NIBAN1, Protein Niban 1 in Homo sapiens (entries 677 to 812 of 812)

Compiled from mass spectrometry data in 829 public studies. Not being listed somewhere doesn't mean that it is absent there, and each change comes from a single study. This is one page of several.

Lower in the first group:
  day 2 vs day 0 of neuronal differentiation — H9 human embryonic stem cells differentiating into induced neurons by NGN2 induction — 2.3× (n=2)
  day 4 vs day 0 of neuronal differentiation — H9 human embryonic stem cells differentiating into induced neurons by NGN2 induction — 4.8× (n=2)
  day 6 vs day 0 of neuronal differentiation — H9 human embryonic stem cells differentiating into induced neurons by NGN2 induction — 6.5× (n=2); this study has 3 more such comparisons
  9 days of differentiation vs undifferentiated iPSCs — human iPSC-derived NGN2-induced glial-free excitatory neurons (igNeurons) differentiated from iPSCs — quantified only in iPSC day 0 (n=3)
  day 40 neurons vs undifferentiated iPSCs — human iPSC-derived NGN2-induced glial-free excitatory neurons (igNeurons) differentiated from iPSCs — quantified only in iPSC day 0 (n=3)
  iPSC 201B7 vs parental dermal fibroblasts — human induced pluripotent stem cells 201B7 vs human dermal fibroblasts HDF1388 in culture — 6× (n=3)
  aneurysm tissue without thrombus vs control aorta — infrarenal abdominal aorta tissue from human adults — 6.1× (n=5)
  passage 0 vs day 17 of differentiation — human induced pluripotent stem cells differentiated into keratinocytes in culture — 1.8× (n=5)
  day 3 of neuronal differentiation vs undifferentiated iPSCs — human KOLF2.1J iPSCs differentiated into neurons in culture — 5.4× (n=5)
  day 4 of differentiation vs day 0 iPSCs — human Ff-I01 iPSCs differentiated into hepatocyte-like cells in 2D culture — 2.9× (n=2)
  day 7 of differentiation vs day 0 iPSCs — human Ff-I01 iPSCs differentiated into hepatocyte-like cells in 2D culture — 3.5× (n=3)
  day 9 of differentiation vs day 0 iPSCs — human Ff-I01 iPSCs differentiated into hepatocyte-like cells in 2D culture — 4.8× (n=3)
  day 11 of differentiation vs day 0 iPSCs — human Ff-I01 iPSCs differentiated into hepatocyte-like cells in 2D culture — 6.9× (n=3); this study has 3 more such comparisons
  RNF19B activation vs non-targeting control, both after CTL019 CAR-T cells — human JeKo-1 mantle cell lymphoma cells with CRISPR activation — 1.6× (n=3)
  imatinib-resistant ImR vs parental K562, both drug-free — human K562 chronic myeloid leukemia cells and their imatinib-resistant derivative ImR — 2× (n=4)
  TGF-β1 (96 h) vs untreated — culture medium of human kidney PDGFRβ+ mesenchymal cells — 1.4× (n=3)
  hepatocellular carcinoma vs intrahepatic cholangiocarcinoma on normal liver — fresh-frozen tumour tissue from patients with liver or bile duct cancers — 3.8× (n=6)
  LNCaP prostate cancer cells vs benign RWPE-1 cells, both in MEM — human LNCaP prostate cancer cells vs human RWPE-1 benign prostate epithelial cells — 2.1× (n=3)
  M2a vs M1 polarization, both in 2D culture — human macrophages cultured on type I collagen — 2.8× (n=2)
  palbociclib (7 days) vs DMSO, serum-free medium for the last 24 h — human MDA-MB-231 breast cancer cells — 1.3× (n=3)
  M2a (M-CSF, then IL-4 and IL-13) vs M1 (GM-CSF, then LPS and IFN-γ) — primary human monocyte-derived macrophages differentiated in vitro from blood CD14+ monocytes — 6.1× (n=4)
  M2c (M-CSF, then IL-10) vs M1 (GM-CSF, then LPS and IFN-γ) — primary human monocyte-derived macrophages differentiated in vitro from blood CD14+ monocytes — 3.2× (n=4)
  IGF1 supplementation vs none, day 5 of differentiation — primary human myotubes differentiated in culture from skeletal muscle myoblasts in serum-free medium — 1.8× (n=4)
  acinar cell carcinoma vs normal — formalin-fixed paraffin-embedded pancreas tissue from people — 3.6× (n=9)
  pancreatoblastoma vs normal — formalin-fixed paraffin-embedded pancreas tissue from people — 6.2× (n=9)
  pancreatic ductal adenocarcinoma vs normal — formalin-fixed paraffin-embedded pancreas tissue from people — 7.8× (n=9)
  PC3 prostate cancer cells vs benign RWPE-1 cells, both in MEM — human PC3 prostate cancer cells vs human RWPE-1 benign prostate epithelial cells — 1.8× (n=3)
  castration-resistant LNCaP-AI vs hormone-naive LNCaP tumours — orthotopic tumours from human LNCaP prostate cancer cells grown in the prostate of male nude mice — 4.9× (n=3)
  JNJ-64619178 plus indisulam (96 h) vs DMSO — human PSN1 pancreatic cancer cells — 2.8× (n=8)
  7 days after wounding vs 1 day after wounding — full-thickness skin biopsies from leg wounds of healthy older adults — 1.4× (n=14)
  500 nM decitabine vs untreated — human SKOV3-IP1 ovarian cancer cells — 1.5× (n=3)
  SW620 vs SW480 cells — human SW620 colorectal adenocarcinoma cells vs human SW480 colorectal adenocarcinoma cells — 1.6× (n=3)
  chronic vs acute stimulation at day 8 — in vitro stimulated primary human T cells — 2.7× (n=3)
  reconditioning with whole blood vs decellularized — tissue-engineered human veins — 1.3× (n=15)
  aging vs control — human WI-38 fibroblast cells — 2.7×

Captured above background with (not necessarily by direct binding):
  CAR-BirA BioID vs control construct — streptavidin pull-downs from human 16HBE bronchial epithelial cells — 60× (n=4)
  nanoparticle set B enrichment vs no nanoparticles — human cerebrospinal fluid peptides in the flow-through of mixed-mode anion exchange glycopeptide enrichment — quantified only in Nanoparticle B (n=2)
  MCAM-BirA*-HA pull-down vs Lyn11-BirA*-HA pull-down — BioID streptavidin pull-downs from human melanoma cells — 3.2× (n=3)
  probe PP-2 vs parent compound without probe — biotin-neutravidin enrichments of photo-crosslinked, clicked proteins from human SJSA-1 osteosarcoma cells — quantified only in probe (n=4)

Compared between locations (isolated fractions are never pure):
  embryonal carcinoma cells vs foreskin fibroblasts — Homo sapiens — 2.2× lower (n=3)
  anion exchange late peak vs early peak — guanidine-HCl extracts of thoracic aortic aneurysm tissue from patients — 1.9× higher (n=3)
  immune-enriched vs tumor-enriched cellular neighborhood — archival FFPE triple-negative breast cancer tissue, laser-microdissected cellular neighborhoods — quantified only in immune-enriched (n=4)
  MAIT cells vs non-MAIT CD3+ T cells — FACS-sorted T cell populations from peripheral blood of healthy adult volunteers — 2.1× higher (n=3)
  MAIT cells vs non-MAIT CD8+ T cells — FACS-sorted T cell populations from peripheral blood of healthy adult volunteers — 2.3× higher (n=3)
  nucleus vs cytosol, resting cells — Homo sapiens CD4+ T cells — 4.6× lower (n=3)
  membrane/organelle fraction vs cytosol, resting cells — Homo sapiens CD4+ T cells — 3.3× lower (n=3)
  CD8+ T cells vs B cells — Homo sapiens — quantified only in CD8 T cells (n=4)
  isolated cerebral vessels vs bulk cortical tissue — cortical brain tissue of healthy adult humans — 3.6× higher (n=4)
  embryonic stem cells vs foreskin fibroblasts — Homo sapiens — quantified only in Fibroblasts (n=3)
  fibroblastic foci vs IPF alveoli — laser-capture microdissected formalin-fixed lung tissue from humans — 5.8× higher (n=12)
  fibroblasts vs iPSCs — Homo sapiens — 3.6× higher (n=3)
  foreskin fibroblasts vs H9 embryonic stem cells — Homo sapiens — 1.6× higher (n=3)
  foreskin fibroblasts vs HS980 embryonic stem cells — Homo sapiens — 2.8× higher (n=3)
  nuclear vs cytoplasmic fraction, mock-infected — Homo sapiens foreskin fibroblasts — 2.5× lower (n=3)
  plasma membrane vs crude membrane in HBMEC/ciB cells — Homo sapiens HBMEC/ciB cells — 1.6× higher (n=3)
  HBMEC/ciB vs hCMEC/D3 plasma membrane — Homo sapiens plasma membrane — 4.7× lower (n=3)
  hepatic stellate cells vs hepatocytes — Homo sapiens — quantified only in Stellate cells (n=3)
  HLE cells vs PH5CH hepatocytes — Homo sapiens — 22× higher (n=3)
  HT-29 cells vs iPSCs — Homo sapiens — 5.2× lower (n=3)
  30,000 g pellet vs 10,000 g pellet — extracellular vesicles from conditioned medium of human Jurkat cells — 1.8× higher (n=3)
  100,000 g pellet vs 10,000 g pellet — extracellular vesicles from conditioned medium of human Jurkat cells — 2.1× higher (n=3)
  KURAMOCHI vs OVSAHO cells — Homo sapiens — 3.3× higher (n=6)
  KURAMOCHI vs CAOV3 cells — Homo sapiens — 1.8× lower (n=6)
  low-density vs normal-density neutrophils, both from G-CSF-treated donors — Homo sapiens — 2.6× lower (n=6)
  low-density vs normal-density neutrophils, both after surgery — Homo sapiens — 2× lower (n=4)
  monocytes vs CD8+ T cells — Homo sapiens — 1.8× higher (n=4)
  islets vs exocrine tissue, non-pregnant — Homo sapiens — 7.6× lower (n=6)
  regulatory T cells vs conventional CD4+ T cells — Homo sapiens — 8.8× higher (n=3)
  RKO cells vs iPSCs — Homo sapiens — 9.3× lower (n=3)
  RS4;11 B-ALL cells vs EBV B lymphoblastoid cells — Homo sapiens cell surface — quantified only in EBV B cells (n=3)
  type II vs type I fibers, before training — Homo sapiens skeletal muscle — 2.5× higher (n=12)
  type II vs type I fibers, before training — Homo sapiens skeletal muscle — 1.7× higher (n=12)
  fast-twitch vs slow-twitch fibers, before training — Homo sapiens skeletal muscle fibers — 17× higher (n=5)
  small extracellular vesicles vs cell lysate — human SW480 colorectal cancer cells — quantified only in SW480 sEV (n=3)
  large extracellular vesicles vs cell lysate — human SW480 colorectal cancer cells — quantified only in SW480 lEV (n=3)
  small membrane-bound remnants vs cell lysate — human SW480 colorectal cancer cells — quantified only in SW480 sMB-R (n=3)
  fibroblast-like synoviocytes vs mesenchymal stromal cells — Homo sapiens — 1.5× lower (n=5)
  extracellular vesicles vs whole cell lysate — Homo sapiens trophectoderm stem cells — 14× higher (n=6)
  type 2 vs type 1 fibres, before training — Homo sapiens — 3× higher (n=4)
  whole adipose tissue vs stromal vascular fraction — Homo sapiens — 2.9× lower (n=7)

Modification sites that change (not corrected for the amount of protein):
  K517 ubiquitylation (GlyGly on lysine) (Q9BZQ8): atrial fibrillation vs sinus rhythm — left atrial appendage tissue of patients undergoing cardiac valve surgery — 2× higher (n=3)
  K564 acetylation (Q9BZQ8): KANSL2 knockout vs wild type — human JJN3 multiple myeloma cells — 1.3× higher (n=4)
  S579 phosphorylation (Q9BZQ8): CT45 siRNA vs control siRNA, untreated — human 59M ovarian cancer cells — 2.1× lower (n=4)
  S579 phosphorylation (Q9BZQ8): overnight delay vs direct processing, both snap-frozen — mononuclear cells from acute myeloid leukemia patient blood, snap-frozen — 1.8× higher (n=2)
  S579 phosphorylation (Q9BZQ8): 2 µM rosiglitazone vs solvent control — differentiated human SGBS adipocytes at day 12 — 5.4× lower (n=4)
  S579 phosphorylation (Q9BZQ8): differentiated adipocytes (solvent) vs preadipocytes — differentiated human SGBS adipocytes at day 12 vs human SGBS preadipocytes — 5.2× higher (n=4)
  S581 and/or S582 phosphorylation (Q9BZQ8): 2 µM rosiglitazone vs solvent control — differentiated human SGBS adipocytes at day 12 — 6.2× lower (n=4)
  S581 and/or S582 phosphorylation (Q9BZQ8): differentiated adipocytes (solvent) vs preadipocytes — differentiated human SGBS adipocytes at day 12 vs human SGBS preadipocytes — 2.5× higher (n=4)
  S582 phosphorylation (Q9BZQ8): CT45 siRNA vs control siRNA, untreated — human 59M ovarian cancer cells — 2.7× lower (n=4)
  S582 phosphorylation (Q9BZQ8): 10% serum (10 min) vs untreated — human cardiac myocytes (HCM) in culture — 1.8× higher (n=4)
  S592 phosphorylation (Q9BZQ8): CT45 siRNA vs control siRNA, untreated — human 59M ovarian cancer cells — 1.9× lower (n=4)
  S592 phosphorylation (Q9BZQ8): monkeypox virus infection (12 h) vs mock — human foreskin fibroblast HFF-1 cells — quantified only in mock 12 h (n=5)
  S592 phosphorylation (Q9BZQ8): monkeypox virus infection (24 h) vs mock — human foreskin fibroblast HFF-1 cells — quantified only in mock 24 h (n=5)
  S596 phosphorylation (Q9BZQ8): CT45 siRNA vs control siRNA, untreated — human 59M ovarian cancer cells — 1.7× lower (n=4)
  S596 phosphorylation (Q9BZQ8): monkeypox virus infection (24 h) vs mock — human foreskin fibroblast HFF-1 cells — quantified only in mock 24 h (n=5)
  S602 phosphorylation (Q9BZQ8): CT45 siRNA vs control siRNA, carboplatin — human 59M ovarian cancer cells — 2× lower (n=4)
  S602 phosphorylation (Q9BZQ8): CRP-XL (10 µg/ml, 5 min) vs resting — washed blood platelets from healthy adult volunteers — 1.7× higher (n=5)
  S602 phosphorylation (Q9BZQ8): Salmonella infection (30 min) vs uninfected — human HCT116 cells — 1.9× higher (n=3)
  S602 phosphorylation (Q9BZQ8): M2a (M-CSF, then IL-4 and IL-13) vs M1 (GM-CSF, then LPS and IFN-γ) — primary human monocyte-derived macrophages differentiated in vitro from blood CD14+ monocytes — 11× lower (n=4)
  S602 phosphorylation (Q9BZQ8): 2 µM rosiglitazone vs solvent control — differentiated human SGBS adipocytes at day 12 — 2.5× lower (n=4)
  S602 phosphorylation (Q9BZQ8): SCF (8 min) vs untreated — human skin-derived mast cells cultured from skin — 3.6× higher (n=3)
  S602 phosphorylation (Q9BZQ8): SCF (30 min) vs untreated — human skin-derived mast cells cultured from skin — 2.9× higher (n=3)
  S602 phosphorylation (Q9BZQ8): SCF (8 min) vs untreated — human skin-derived mast cells cultured from foreskin tissue — 3.6× higher (n=3)
  S602 phosphorylation (Q9BZQ8): SCF (30 min) vs untreated — human skin-derived mast cells cultured from foreskin tissue — 2.9× higher (n=3)
  S602 phosphorylation (Q9BZQ8): MRTX1257 (72 h) vs DMSO — human SW837 colorectal cancer cells — 1.3× higher (n=4)
  S622 phosphorylation (Q9BZQ8): CT45 siRNA vs control siRNA, carboplatin — human 59M ovarian cancer cells — 2× lower (n=4)
  S622 phosphorylation (Q9BZQ8): 10% serum (10 min) vs untreated — human ML-1 cells — 3× lower (n=4)
  S622 phosphorylation (Q9BZQ8): 2 µM rosiglitazone vs solvent control — differentiated human SGBS adipocytes at day 12 — 10× lower (n=4)
  S622 phosphorylation (Q9BZQ8): differentiated adipocytes (solvent) vs preadipocytes — differentiated human SGBS adipocytes at day 12 vs human SGBS preadipocytes — 11× higher (n=4)
  S633 phosphorylation (Q9BZQ8): 10% serum (10 min) vs untreated — human cardiac myocytes (HCM) in culture — 5.4× higher (n=4)
  S633 phosphorylation (Q9BZQ8): 10 µM ALGERNON (72 h) vs untreated — human U251 glioblastoma cells — 1.8× higher (n=4)
  S639 phosphorylation (Q9BZQ8): hypoxia and glucose deprivation vs normoxia and glucose-replete — human 5637 bladder cancer cells — 2.4× higher (n=3)
  S639 phosphorylation (Q9BZQ8): CT45 siRNA vs control siRNA, untreated — human 59M ovarian cancer cells — 3.3× lower (n=4)
  S639 phosphorylation (Q9BZQ8): 10% serum (10 min) vs untreated — human HaCaT cells — 1800× higher (n=4)
  S639 phosphorylation (Q9BZQ8): M2a (M-CSF, then IL-4 and IL-13) vs M1 (GM-CSF, then LPS and IFN-γ) — primary human monocyte-derived macrophages differentiated in vitro from blood CD14+ monocytes — 5.5× lower (n=4)
  S639 phosphorylation (Q9BZQ8): DYRK1A(WT)-SFB overexpression vs parental — human RPE-1 retinal pigment epithelial cells — 1.6× higher (n=4)
  S639 phosphorylation (Q9BZQ8): kinase-dead DYRK1A(K188R)-SFB vs wild-type DYRK1A-SFB overexpression — human RPE-1 retinal pigment epithelial cells — 2.1× lower (n=4)
  S641 phosphorylation (Q9BZQ8): Salmonella infection for 2 h vs 30 min — human HCT116 cells — 1.7× lower (n=3)
  S641 phosphorylation (Q9BZQ8): M2a (M-CSF, then IL-4 and IL-13) vs M1 (GM-CSF, then LPS and IFN-γ) — primary human monocyte-derived macrophages differentiated in vitro from blood CD14+ monocytes — 6.4× lower (n=4)
  S641 phosphorylation (Q9BZQ8): ZNF217 knockout vs wild type — human RC-K8 lymphoma cell clones — 1.6× higher (n=4)
  S641 phosphorylation (Q9BZQ8): SCF (30 min) vs untreated — human skin-derived mast cells cultured from skin — quantified only in SCF 30 min (n=3)
  S641 phosphorylation (Q9BZQ8): SCF (30 min) vs untreated — human skin-derived mast cells cultured from foreskin tissue — quantified only in SCF 30 min (n=3)
  S646 phosphorylation (Q9BZQ8): Salmonella infection for 2 h vs 30 min — human HCT116 cells — 1.5× lower (n=3)
  S646 phosphorylation (Q9BZQ8): DYRK1B-SFB overexpression (doxycycline, 36 h) vs DYRK1B control line — human RPE1 epithelial cells — 2.2× higher (n=2)
  S646 phosphorylation (Q9BZQ8): DYRK1A(WT)-SFB overexpression vs parental — human RPE-1 retinal pigment epithelial cells — 2.1× higher (n=4)
  S646 phosphorylation (Q9BZQ8): kinase-dead DYRK1A(K188R)-SFB vs wild-type DYRK1A-SFB overexpression — human RPE-1 retinal pigment epithelial cells — 2.4× lower (n=4)
  S646 phosphorylation (Q9BZQ8): SCF (8 min) vs untreated — human skin-derived mast cells cultured from skin — 3.1× higher (n=3)
  S646 phosphorylation (Q9BZQ8): SCF (30 min) vs untreated — human skin-derived mast cells cultured from skin — 5.3× higher (n=3)
  S646 phosphorylation (Q9BZQ8): SCF (8 min) vs untreated — human skin-derived mast cells cultured from foreskin tissue — 3.1× higher (n=3)
  S646 phosphorylation (Q9BZQ8): SCF (30 min) vs untreated — human skin-derived mast cells cultured from foreskin tissue — 5.3× higher (n=3)
  S646 phosphorylation (Q9BZQ8): 10 µM L41 (72 h) vs untreated — human U251 glioblastoma cells — 2× lower (n=4)
  S926 phosphorylation (Q9BZQ8): CT45 siRNA vs control siRNA, untreated — human 59M ovarian cancer cells — 2.2× lower (n=4)
  S926 phosphorylation (Q9BZQ8): DYRK1A(WT)-SFB overexpression vs parental — human RPE-1 retinal pigment epithelial cells — 1.4× lower (n=4)
  S926 phosphorylation (Q9BZQ8): 10 µM L41 (72 h) vs untreated — human U251 glioblastoma cells — 2.4× lower (n=4)
  S926 phosphorylation (Q9BZQ8): 10 µM ALGERNON (72 h) vs untreated — human U251 glioblastoma cells — 1.9× higher (n=4)
  T584 and/or S592 and/or S596 phosphorylation (Q9BZQ8): 2 µM rosiglitazone vs solvent control — differentiated human SGBS adipocytes at day 12 — 3.2× lower (n=4)